**Bos taurus AP2A2 AP-2 complex subunit alpha-2**

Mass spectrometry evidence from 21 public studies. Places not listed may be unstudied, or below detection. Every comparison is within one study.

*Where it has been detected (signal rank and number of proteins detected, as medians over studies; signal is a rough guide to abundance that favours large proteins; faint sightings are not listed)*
arcuate nucleus — #280 of 4300 (1 study)
rumen epithelium — #240 of 3000 (1 study)
cerebral cortex — #160 of 1200 (1 study)
4-6 cell embryo — #200 of 1600 (1 study)
anterior pituitary — #350 of 3800 (1 study)
kidney — #710 of 5200 (1 study)
embryo — #450 of 1700 (1 study)
8-12 cell embryo — #460 of 1600 (1 study)
oocytes — #360 of 840 (1 study)
granulosa cells — #880 of 4100 (1 study)
corpus luteum — #580 of 1700 (1 study)
blastocyst — #690 of 2300 (1 study)
endometrial epithelial cells — #620 of 1700 (1 study)
submandibular gland — #1100 of 3100 (1 study)
myoblasts — #1500 of 4800 (1 study)
milk somatic cells — #820 of 1500 (1 study)
MDBK cells — #1400 of 3100 (1 study)
testis — #1700 of 4400 (1 study)
MDBK cells (Bos taurus with Caprine alphaherpesvirus 1) — #1400 of 3100 (1 study)
cumulus cells — #1400 of 2100 (1 study)

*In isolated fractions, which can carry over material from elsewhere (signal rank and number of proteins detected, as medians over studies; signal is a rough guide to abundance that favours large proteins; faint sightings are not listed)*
uterine fluid, extracellular vesicles — #300 of 1200 (1 study)
rod outer segments, membranes — #810 of 2900 (1 study)

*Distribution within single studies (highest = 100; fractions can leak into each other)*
4-6 cell embryo 100, 8-12 cell embryo 45, blastocyst 20

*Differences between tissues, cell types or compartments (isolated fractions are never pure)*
outer cortex region 2 vs inner cortex, in insoluble fraction of lens cortex fiber cells from bovine lenses: 1.8x higher (n=4)